# Glucose-6-phosphate isomerase, cytosolic (PHI1), Zea mays

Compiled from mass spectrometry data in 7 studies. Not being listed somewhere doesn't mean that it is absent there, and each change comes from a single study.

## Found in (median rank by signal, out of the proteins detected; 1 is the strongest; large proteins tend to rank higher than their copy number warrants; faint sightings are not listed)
  root; #300 of 1000 (4 studies, 140 to 410)
  leaf; #420 of 1400 (2 studies, 150 to 700)
  callus; #730 of 1400 (1 study)

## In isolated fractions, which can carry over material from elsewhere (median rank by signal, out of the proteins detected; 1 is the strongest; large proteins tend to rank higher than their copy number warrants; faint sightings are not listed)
  leaf, depleted of abundant proteins; #180 of 2100 (1 study)
  root apoplast, apoplastic fluid; #300 of 1200 (1 study)

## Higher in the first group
  callus induced from immature embryo (one month) vs immature embryo — callus induced in culture from immature zygotic embryos of maize Tuxpeño VS-535 vs immature zygotic embryos of maize Tuxpeño VS-535 — quantified only in Callus from immature (n=3)
  callus induced from mature embryo (one month) vs mature embryo — callus induced in culture from mature zygotic embryos of maize Tuxpeño VS-535 vs mature zygotic embryos of maize Tuxpeño VS-535 — quantified only in Callus from mature (n=3)